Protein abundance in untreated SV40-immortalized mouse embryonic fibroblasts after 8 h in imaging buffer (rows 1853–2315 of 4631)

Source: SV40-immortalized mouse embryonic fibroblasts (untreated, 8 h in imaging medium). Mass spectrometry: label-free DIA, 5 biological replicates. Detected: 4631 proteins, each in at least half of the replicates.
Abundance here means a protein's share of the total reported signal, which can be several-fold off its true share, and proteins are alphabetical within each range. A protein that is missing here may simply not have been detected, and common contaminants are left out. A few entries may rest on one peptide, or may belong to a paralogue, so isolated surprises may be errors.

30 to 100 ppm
Iron-sulfur clusters transporter ABCB7, mitochondrial (Abcb7); Abl interactor 1 (Abi1); Acyl-coenzyme A thioesterase 13 (Acot13); Peroxisomal acyl-coenzyme A oxidase 1 (Acox1); Aminoacylase-1 (Acy1); Acireductone dioxygenase (Adi1); Protein argonaute-2 (Ago2); GTP:AMP phosphotransferase AK3, mitochondrial (Ak3); Aldose reductase-related protein 2 (Akr1b8); RAC-alpha serine/threonine-protein kinase (Akt1); Delta-aminolevulinic acid dehydratase (Alad); Aldehyde dehydrogenase family 16 member A1 (Aldh16a1); 4-trimethylaminobutyraldehyde dehydrogenase (Aldh9a1); Ankyrin repeat domain-containing protein 17 (Ankrd17); MICOS complex subunit Mic26 (Apoo); MICOS complex subunit Mic27 (Apool); DCC-interacting protein 13-alpha (Appl1); RNA helicase aquarius (Aqr); Arginine and glutamate-rich protein 1 (Arglu1); Rho guanine nucleotide exchange factor 1 (Arhgef1); Rho guanine nucleotide exchange factor 7 (Arhgef7).
ADP-ribosylation factor-like protein 8B (Arl8b); Actin-related protein 2/3 complex subunit 5-like protein (Arpc5l); Set1/Ash2 histone methyltransferase complex subunit ASH2 (Ash2l); Argininosuccinate synthase (Ass1); Outer mitochondrial transmembrane helix translocase (Atad1); Ubiquitin-like-conjugating enzyme ATG3 (Atg3); Sodium/potassium-transporting ATPase subunit beta-1 (Atp1b1); ATPase inhibitor, mitochondrial (Atp5if1); V-type proton ATPase subunit D (Atp6v1d); V-type proton ATPase subunit F (Atp6v1f); Ataxin-2 (Atxn2); Branched-chain-amino-acid aminotransferase, mitochondrial (Bcat2); Protein bicaudal D homolog 2 (Bicd2); Bystin (Bysl); Calcium-binding protein 39 (Cab39); Coiled-coil domain-containing protein 6 (Ccdc6); Coiled-coil domain-containing protein 93 (Ccdc93); Cell division cycle protein 23 homolog (Cdc23); CCAAT/enhancer-binding protein zeta (Cebpz); CGG triplet repeat-binding protein 1 (Cggbp1); Chromatin assembly factor 1 subunit B (Chaf1b).
MICOS complex subunit Mic19 (Chchd3); Cholesin (Chlsn); Probable cytosolic iron-sulfur protein assembly protein CIAO1 (Ciao1); Anamorsin (Ciapin1); Cyclin-dependent kinases regulatory subunit 2 (Cks2); Putative lipid scramblase CLPTM1 (Clptm1); Clathrin light chain B (Cltb); Protein cornichon homolog 4 (Cnih4); Conserved oligomeric Golgi complex subunit 6 (Cog6); Oxygen-dependent coproporphyrinogen-III oxidase, mitochondrial (Cpox); Carnitine O-palmitoyltransferase 2, mitochondrial (Cpt2); Cytokine receptor-like factor 3 (Crlf3); Crooked neck-like protein 1 (Crnkl1); Cartilage-associated protein (Crtap); Tyrosine-protein kinase CSK (Csk); Casein kinase I isoform alpha (Csnk1a1); CTD small phosphatase-like protein 2 (Ctdspl2); CTP synthase 2 (Ctps2); Procathepsin L (Ctsl); NADH-cytochrome b5 reductase 1 (Cyb5r1); Small ribosomal subunit protein mS29 (Dap3).
Lariat debranching enzyme (Dbr1); Lipoamide acyltransferase component of branched-chain alpha-keto acid dehydrogenase complex, mitochondrial (Dbt); Dynactin subunit 3 (Dctn3); Dynactin subunit 4 (Dctn4); D-dopachrome decarboxylase (Ddt); Probable ATP-dependent RNA helicase DDX20 (Ddx20); ATP-dependent RNA helicase DDX51 (Ddx51); Probable ATP-dependent RNA helicase DDX56 (Ddx56); Protein diaphanous homolog 1 (Diaph1); Protein diaphanous homolog 3 (Diaph3); Dimethyladenosine transferase (Dimt1); DnaJ homolog subfamily C member 10 (Dnajc10); DnaJ homolog subfamily C member 11 (Dnajc11); Dolichol-phosphate mannosyltransferase subunit 1 (Dpm1); Desmoplakin (Dsp); Dual specificity protein phosphatase 3 (Dusp3); Segment polarity protein dishevelled homolog DVL-2 (Dvl2); Dynein light chain 2, cytoplasmic (Dynll2); Dynein light chain Tctex-type 1 (Dynlt1); Enoyl-CoA hydratase, mitochondrial (Echs1); Translation initiation factor eIF2B subunit epsilon (Eif2b5).
Eukaryotic initiation factor 4A-II (Eif4a2); Eukaryotic translation initiation factor 4E-binding protein 1 (Eif4ebp1); ER membrane protein complex subunit 8 (Emc8); Ephrin type-A receptor 2 (Epha2); EPM2A-interacting protein 1 (Epm2aip1); Epidermal growth factor receptor substrate 15 (Eps15); Erlin-1 (Erlin1); Exosome complex component RRP4 (Exosc2); Acyl-CoA 6-desaturase (Fads2); Protein FAM50A (Fam50a); Four and a half LIM domains protein 3 (Fhl3); Protein farnesyltransferase/geranylgeranyltransferase type-1 subunit alpha (Fnta); Alpha-ketoglutarate-dependent dioxygenase FTO (Fto); Cyclin-G-associated kinase (Gak); Galactose mutarotase (Galm); Lysosomal acid glucosylceramidase (Gba1); Golgi to ER traffic protein 4 homolog (Get4); Golgi apparatus protein 1 (Glg1); Glutaredoxin-related protein 5, mitochondrial (Glrx5); Guanine nucleotide-binding protein G(I)/G(S)/G(T) subunit beta-2 (Gnb2); GPN-loop GTPase 3 (Gpn3).
Glutathione peroxidase 1 (Gpx1); Glyoxylate reductase/hydroxypyruvate reductase (Grhpr); Transcription initiation factor IIB (Gtf2b); General transcription factor IIE subunit 2 (Gtf2e2); GDH/6PGL endoplasmic bifunctional protein (H6pd); Very-long-chain (3R)-3-hydroxyacyl-CoA dehydratase 3 (Hacd3); Histone deacetylase 2 (Hdac2); Hepatoma-derived growth factor-related protein 2 (Hdgfl2); Beta-hexosaminidase subunit beta (Hexb); 3-hydroxyisobutyrate dehydrogenase, mitochondrial (Hibadh); Hydroxymethylglutaryl-CoA synthase, cytoplasmic (Hmgcs1); HCLS1-binding protein 3 (Hs1bp3); Heat shock 70 kDa protein 13 (Hspa13); Huntingtin (Htt); Interferon-induced transmembrane protein 2 (Ifitm2); Interferon-induced transmembrane protein 3 (Ifitm3); Insulin-like growth factor 2 mRNA-binding protein 3 (Igf2bp3); Integrator complex subunit 4 (Ints4); Importin-11 (Ipo11); Interferon regulatory factor 2-binding protein 2 (Irf2bp2); IST1 homolog (Ist1).
Inositol 1,4,5-trisphosphate-gated calcium channel ITPR3 (Itpr3); Kinesin-like protein KIF2C (Kif2c); Importin subunit alpha-5 (Kpna1); Importin subunit alpha-3 (Kpna4); Ragulator complex protein LAMTOR1 (Lamtor1); Ribosomal biogenesis protein LAS1L (Las1l); Leucine-rich repeat-containing protein 15 (Lrrc15); Leucine-rich repeat-containing protein 40 (Lrrc40); Large subunit GTPase 1 homolog (Lsg1); U6 snRNA-associated Sm-like protein LSm1 (Lsm1); U6 snRNA-associated Sm-like protein LSm8 (Lsm8); E3 ubiquitin-protein ligase listerin (Ltn1); Putative RNA-binding protein Luc7-like 1 (Luc7l); Mitotic spindle assembly checkpoint protein MAD1 (Mad1l1); Mitotic spindle assembly checkpoint protein MAD2A (Mad2l1); Mitogen-activated protein kinase 3 (Mapk3); Methionine adenosyltransferase 2 subunit beta (Mat2b); Muscleblind-like protein 2 (Mbnl2); Multiple coagulation factor deficiency protein 2 homolog (Mcfd2); Calcium uniporter protein, mitochondrial (Mcu); Mediator of DNA damage checkpoint protein 1 (Mdc1).
Enoyl-[acyl-carrier-protein] reductase, mitochondrial (Mecr); Methionine aminopeptidase 2 (Metap2); Motile sperm domain-containing protein 2 (Mospd2); U3 small nucleolar ribonucleoprotein protein MPP10 (Mphosph10); Large ribosomal subunit protein mL37 (Mrpl37); Small ribosomal subunit protein bS16m (Mrps16); Small ribosomal subunit protein mS23 (Mrps23); Mitochondrial fission regulator 1-like (Mtfr1l); Metaxin-1 (Mtx1); SOSS complex subunit B1 (Nabp2); NAD(P)H-hydrate epimerase (Naxe); Condensin-2 complex subunit G2 (Ncapg2); Nuclear receptor coactivator 5 (Ncoa5); Protein NDRG3 (Ndrg3); NADH dehydrogenase [ubiquinone] 1 alpha subcomplex subunit 12 (Ndufa12); Acyl carrier protein, mitochondrial (Ndufab1); NADH dehydrogenase [ubiquinone] 1 alpha subcomplex assembly factor 2 (Ndufaf2); NADH dehydrogenase [ubiquinone] 1 beta subcomplex subunit 11, mitochondrial (Ndufb11); NADH dehydrogenase [ubiquinone] 1 beta subcomplex subunit 5, mitochondrial (Ndufb5); NADH dehydrogenase [ubiquinone] 1 beta subcomplex subunit 9 (Ndufb9); NADH dehydrogenase [ubiquinone] iron-sulfur protein 7, mitochondrial (Ndufs7).
NHL repeat-containing protein 2 (Nhlrc2); Nucleolar complex protein 2 homolog (Noc2l); Nucleolar complex protein 3 homolog (Noc3l); H/ACA ribonucleoprotein complex subunit 3 (Nop10); Nucleolar protein 14 (Nop14); Nucleolar protein 9 (Nop9); NPC intracellular cholesterol transporter 2 (Npc2); Nucleoplasmin-3 (Npm3); NAD(P)H dehydrogenase [quinone] 1 (Nqo1); Nuclear receptor-binding protein (Nrbp1); Nuclear ubiquitous casein and cyclin-dependent kinase substrate 1 (Nucks1); Nuclear pore complex protein Nup88 (Nup88); Protein O-GlcNAcase (Oga); tRNA N6-adenosine threonylcarbamoyltransferase (Osgep); PALM2-AKAP2 fusion protein (Pakap); Palladin (Palld); Programmed cell death protein 10 (Pdcd10); Phosducin-like protein 3 (Pdcl3); Platelet-derived growth factor receptor beta (Pdgfrb); ATP-dependent 6-phosphofructokinase, muscle type (Pfkm); 14 kDa phosphohistidine phosphatase (Phpt1).
Perilipin-2 (Plin2); Protein O-glucosyltransferase 2 (Poglut2); Peptidyl-prolyl cis-trans isomerase E (Ppie); Peptidyl-prolyl cis-trans isomerase H (Ppih); Protein phosphatase methylesterase 1 (Ppme1); Protein phosphatase 1 regulatory subunit 14B (Ppp1r14b); Protein phosphatase inhibitor 2 (Ppp1r2); Serine/threonine-protein phosphatase 2A 65 kDa regulatory subunit A beta isoform (Ppp2r1b); Serine/threonine-protein phosphatase 2A 56 kDa regulatory subunit gamma isoform (Ppp2r5c); Serine/threonine-protein phosphatase 4 catalytic subunit (Ppp4c); Serine/threonine-protein phosphatase 4 regulatory subunit 1 (Ppp4r1); Serine/threonine-protein phosphatase 5 (Ppp5c); Polyglutamine-binding protein 1 (Pqbp1); PRA1 family protein 2 (Praf2); 5'-AMP-activated protein kinase catalytic subunit alpha-1 (Prkaa1); 5'-AMP-activated protein kinase subunit beta-1 (Prkab1); cAMP-dependent protein kinase catalytic subunit beta (Prkacb); Tyrosine-protein phosphatase non-receptor type 1 (Ptpn1); Pituitary tumor-transforming gene 1 protein-interacting protein (Pttg1ip); Ras-related protein Rab-23 (Rab23); Rab3 GTPase-activating protein catalytic subunit (Rab3gap1).
Ras-related protein Rap-2c (Rap2c); RNA-binding protein 10 (Rbm10); Probable RNA-binding protein 19 (Rbm19); RNA-binding protein 26 (Rbm26); RNA-binding protein 28 (Rbm28); RNA-binding motif, single-stranded-interacting protein 2 (Rbms2); Retinol dehydrogenase 11 (Rdh11); Telomere-associated protein RIF1 (Rif1); E3 ubiquitin-protein ligase BRE1B (Rnf40); RNA polymerase II-associated protein 3 (Rpap3); Large ribosomal subunit protein eL43 (Rpl37a); Ribonuclease P protein subunit p30 (Rpp30); Ras-related GTP-binding protein A (Rraga); Ras-related protein R-Ras (Rras); Ras-related protein R-Ras2 (Rras2); RWD domain-containing protein 1 (Rwdd1); Protein scribble homolog (Scrib); Signal peptidase complex catalytic subunit SEC11A (Sec11a); Translocation protein SEC62 (Sec62); Selenoprotein F (Selenof); Splicing factor 3B subunit 4 (Sf3b4).
Splicing factor 3B subunit 6 (Sf3b6); 14-3-3 protein sigma (Sfn); Sideroflexin-3 (Sfxn3); SH3 domain-binding protein 1 (Sh3bp1); Endophilin-B2 (Sh3glb2); SH3 and PX domain-containing protein 2B (Sh3pxd2b); Solute carrier family 12 member 2 (Slc12a2); Electrogenic aspartate/glutamate antiporter SLC25A13, mitochondrial (Slc25a13); Equilibrative nucleoside transporter 1 (Slc29a1); Choline transporter-like protein 3 (Slc44a3); Sodium/myo-inositol cotransporter (Slc5a3); SRA stem-loop-interacting RNA-binding protein, mitochondrial (Slirp); SAFB-like transcription modulator (Sltm); SWI/SNF-related matrix-associated actin-dependent regulator of chromatin subfamily B member 1 (Smarcb1); Synaptosomal-associated protein 23 (Snap23); Sterol O-acyltransferase 1 (Soat1); Vinexin (Sorbs3); Sorbitol dehydrogenase (Sord); Signal peptidase complex subunit 2 (Spcs2); SLIT-ROBO Rho GTPase-activating protein 2 (Srgap2); Signal recognition particle 14 kDa protein (Srp14).
Striatin-3 (Strn3); Surfeit locus protein 6 (Surf6); Switch-associated protein 70 (Swap70); Nesprin-1 (Syne1); Nesprin-2 (Syne2); Tubulin-folding cofactor B (Tbcb); Serine/threonine-protein kinase TBK1 (Tbk1); FAST kinase domain-containing protein 4 (Tbrg4); Testin (Tes); Transcription factor E3 (Tfe3); Tuftelin-interacting protein 11 (Tfip11); THO complex subunit 1 (Thoc1); THO complex subunit 2 (Thoc2); TIP41-like protein (Tiprl); Transmembrane 9 superfamily member 2 (Tm9sf2); Transmembrane 9 superfamily member 4 (Tm9sf4); Thioredoxin-related transmembrane protein 1 (Tmx1); Transportin-2 (Tnpo2); Target of Myb1 membrane trafficking protein (Tom1); Targeting protein for Xklp2 (Tpx2); E3 ubiquitin-protein ligase TRIP12 (Trip12).
Thyroid receptor-interacting protein 6 (Trip6); Telomerase RNA component interacting RNase (Trir); Multifunctional methyltransferase subunit TRM112-like protein (Trmt112); Titin (Ttn); Ubiquitin-conjugating enzyme E2 Z (Ube2z); Ubiquitin conjugation factor E4 B (Ube4b); Ubiquitin-like protein 4A (Ubl4a); Ubiquitin carboxyl-terminal hydrolase isozyme L1 (Uchl1); Cytochrome b-c1 complex subunit 8 (Uqcrq); U3 small nucleolar RNA-associated protein 14 homolog A (Utp14a); Vesicle-associated membrane protein 3 (Vamp3); Vasodilator-stimulated phosphoprotein (Vasp); Vacuolar protein-sorting-associated protein 25 (Vps25); Vacuolar protein sorting-associated protein 52 homolog (Vps52); Actin-binding protein WASF2 (Wasf2); WASH complex subunit 2 (Washc2); pre-mRNA 3' end processing protein WDR33 (Wdr33); WD repeat-containing protein 5 (Wdr5); WD repeat-containing protein 70 (Wdr70); WD repeat-containing protein 82 (Wdr82); X-ray repair cross-complementing protein 6 (Xrcc6).
ATP-dependent zinc metalloprotease YME1L1 (Yme1l1); Zinc finger protein ZPR1 (Zpr1).

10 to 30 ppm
ATP-binding cassette sub-family F member 3 (Abcf3); Beta-actin-like protein 2 (Actbl2); ALS2 C-terminal-like protein (Als2cl); ADP-ribosylation factor GTPase-activating protein 3 (Arfgap3); Armadillo repeat-containing protein 1 (Armc1); Armadillo repeat-containing X-linked protein 3 (Armcx3); Arpin (Arpin); Atlastin-2 (Atl2); BAG family molecular chaperone regulator 1 (Bag1); Calcium/calmodulin-dependent protein kinase type 1 (Camk1).
Translation initiation factor eIF2 assembly protein (Cdc123); Pre-mRNA-processing factor 17 (Cdc40); CDP-diacylglycerol--inositol 3-phosphatidyltransferase (Cdipt); Cyclin-dependent kinase 4 (Cdk4); Cyclin-dependent kinase 5 (Cdk5); Cyclin-dependent kinase inhibitor 2A (Cdkn2a); CDKN2A-interacting protein (Cdkn2aip); CUGBP Elav-like family member 2 (Celf2); Chromodomain-helicase-DNA-binding protein 1 (Chd1); Calcineurin B homologous protein 1 (Chp1).
Chromatin target of PRMT1 protein (Chtop); COP9 signalosome complex subunit 7b (Cops7b); Cleavage and polyadenylation specificity factor subunit 4 (Cpsf4); Carnitine O-acetyltransferase (Crat); Chondroitin sulfate proteoglycan 4 (Cspg4); Cleavage stimulation factor subunit 1 (Cstf1); RNA polymerase-associated protein CTR9 homolog (Ctr9); Cullin-4A (Cul4a); DDB1- and CUL4-associated factor 13 (Dcaf13); Discoidin domain-containing receptor 2 (Ddr2).
Probable ATP-dependent RNA helicase DDX52 (Ddx52); Dehydrogenase/reductase SDR family member 1 (Dhrs1); ATP-dependent RNA helicase DHX29 (Dhx29); DnaJ homolog subfamily B member 4 (Dnajb4); Dipeptidyl peptidase 9 (Dpp9); Elongator complex protein 4 (Elp4); Endoplasmic reticulum membrane protein complex subunit 7 (Emc7); Enolase-phosphatase E1 (Enoph1); E1A-binding protein p400 (Ep400); ELKS/Rab6-interacting/CAST family member 1 (Erc1).
Electron transfer flavoprotein-ubiquinone oxidoreductase, mitochondrial (Etfdh); Exocyst complex component 4 (Exoc4); Exosome complex component RRP41 (Exosc4); Exosome complex component MTR3 (Exosc6); Exosome complex component RRP43 (Exosc8); Four and a half LIM domains protein 2 (Fhl2); FH1/FH2 domain-containing protein 1 (Fhod1); Peptidyl-prolyl cis-trans isomerase FKBP8 (Fkbp8); Formin-binding protein 1 (Fnbp1); FUN14 domain-containing protein 2 (Fundc2).
Glutaryl-CoA dehydrogenase, mitochondrial (Gcdh); Golgi-associated plant pathogenesis-related protein 1 (Glipr2); Mannose-1-phosphate guanylyltransferase catalytic subunit beta (Gmppb); Gremlin-1 (Grem1); Progranulin (Grn); G-rich sequence factor 1 (Grsf1); Glycogen synthase kinase-3 beta (Gsk3b); HBS1-like protein (Hbs1l); 5'-deoxynucleotidase HDDC2 (Hddc2); E3 ubiquitin-protein ligase HECTD1 (Hectd1).
Histone PARylation factor 1 (Hpf1); HSPB1-associated protein 1 (Hspbap1); 17S U2 SnRNP complex component HTATSF1 (Htatsf1); Protein IMPACT (Impact); Integrator complex subunit 1 (Ints1); Protein IWS1 homolog (Iws1); KN motif and ankyrin repeat domain-containing protein 2 (Kank2); ER lumen protein-retaining receptor 2 (Kdelr2); KRR1 small subunit processome component homolog (Krr1); Ragulator complex protein LAMTOR3 (Lamtor3).
Latent-transforming growth factor beta-binding protein 1 (Ltbp1); Acyl-protein thioesterase 1 (Lypla1); Cation-dependent mannose-6-phosphate receptor (M6pr); Melanoma-associated antigen D1 (Maged1); Microtubule-associated protein 1A (Map1a); Microtubule-associated protein 1 light chain 3 beta (Map1lc3b); Mitogen-activated protein kinase 14 (Mapk14); Malignant T-cell-amplified sequence 1 (Mcts1); 7SK snRNA methylphosphate capping enzyme (Mepce); Alpha-1,3-mannosyl-glycoprotein 2-beta-N-acetylglucosaminyltransferase (Mgat1).
Glutathione S-transferase 3, mitochondrial (Mgst3); Methylmalonyl-CoA mutase, mitochondrial (Mmut); Double-strand break repair protein MRE11 (Mre11); Large ribosomal subunit protein uL3m (Mrpl3); Large ribosomal subunit protein uL4m (Mrpl4); Large ribosomal subunit protein mL45 (Mrpl45); Large ribosomal subunit protein bL9m (Mrpl9); Small ribosomal subunit protein mS31 (Mrps31); Small ribosomal subunit protein bS6m (Mrps6); Small ribosomal subunit protein uS9m (Mrps9).
Diphosphomevalonate decarboxylase (Mvd); N-alpha-acetyltransferase 35, NatC auxiliary subunit (Naa35); SH2/SH3 adapter protein Nck1 (Nck1); NADH dehydrogenase [ubiquinone] 1 alpha subcomplex subunit 2 (Ndufa2); NADH dehydrogenase [ubiquinone] iron-sulfur protein 4, mitochondrial (Ndufs4); Negative elongation factor B (Nelfb); NF-kappa-B inhibitor beta (Nfkbib); Cysteine desulfurase (Nfs1); NIF3-like protein 1 (Nif3l1); Nipped-B-like protein (Nipbl).
Protein NipSnap homolog 2 (Nipsnap2); Notchless protein homolog 1 (Nle1); Glycylpeptide N-tetradecanoyltransferase 2 (Nmt2); Nucleolar complex protein 4 homolog (Noc4l); 5'(3')-deoxyribonucleotidase, cytosolic type (Nt5c); 7-methylguanosine phosphate-specific 5'-nucleotidase (Nt5c3b); NudC domain-containing protein 2 (Nudcd2); Nucleoporin p58/p45 (Nup58); OCIA domain-containing protein 1 (Ociad1); Oxysterol-binding protein-related protein 9 (Osbpl9).
RNA polymerase II-associated factor 1 homolog (Paf1); Poly(A) polymerase alpha (Papola); Poly [ADP-ribose] polymerase 2 (Parp2); DNA-directed RNA polymerase II subunit RPB3 (Polr2c); DNA-directed RNA polymerases I, II, and III subunit RPABC3 (Polr2h); Protein phosphatase 1B (Ppm1b); Serine/threonine-protein phosphatase 2A 56 kDa regulatory subunit epsilon isoform (Ppp2r5e); Serine/threonine-protein phosphatase 4 regulatory subunit 2 (Ppp4r2); Serine/threonine-protein phosphatase 4 regulatory subunit 3A (Ppp4r3a); Protein kinase C delta type (Prkcd).
Pre-mRNA-splicing factor 38A (Prpf38a); Tyrosine-protein phosphatase non-receptor type 2 (Ptpn2); Pumilio homolog 1 (Pum1); Ras-related protein Rab-11B (Rab11b); Ras-related protein Rab-31 (Rab31); Ras-related protein Rab-9A (Rab9a); Rab-like protein 2A (Rabl2); UV excision repair protein RAD23 homolog A (Rad23a); RNA-binding protein 12 (Rbm12); RNA-binding motif, single-stranded-interacting protein 1 (Rbms1).
Replication factor C subunit 1 (Rfc1); mRNA cap guanine-N(7) methyltransferase (Rnmt); Ribose-5-phosphate isomerase (Rpia); Ribonucleoside-diphosphate reductase subunit M2 (Rrm2); RNA polymerase-associated protein RTF1 homolog (Rtf1); Sentrin-specific protease 3 (Senp3); Septin-5 (Septin5); Actin-histidine N-methyltransferase (Setd3); Solute carrier family 12 member 4 (Slc12a4); Monocarboxylate transporter 4 (Slc16a3).
Sphingomyelin phosphodiesterase 4 (Smpd4); Signal transducer and activator of transcription 3 (Stat3); Serine/threonine-protein kinase 3 (Stk3); Tubulin-specific chaperone D (Tbcd); Toll-like receptor 2 (Tlr2); Torsin-1A-interacting protein 2 (Tor1aip2); Torsin-1B (Tor1b); Tumor protein D52 (Tpd52); Trafficking protein particle complex subunit 5 (Trappc5); E3 ubiquitin-protein ligase TRIM47 (Trim47).
Elongation factor Ts, mitochondrial (Tsfm); Tetratricopeptide repeat protein 27 (Ttc27); Alpha-taxilin (Txlna); Ubiquitin-like modifier-activating enzyme 5 (Uba5); Ubiquitin-conjugating enzyme E2 C (Ube2c); Ubiquitin-protein ligase E3A (Ube3a); E3 ubiquitin-protein ligase UBR5 (Ubr5); Protein VAC14 homolog (Vac14); Vacuolar ATPase assembly integral membrane protein Vma21 (Vma21); WASH complex subunit 1 (Washc1).
Protein Wiz (Wiz); ATPase WRNIP1 (Wrnip1); Exportin-4 (Xpo4); YTH domain-containing family protein 1 (Ythdf1); Cytoplasmic 60S subunit biogenesis factor ZNF622 (Znf622); Protein ZNRD2 (Znrd2); Centromere/kinetochore protein zw10 homolog (Zw10).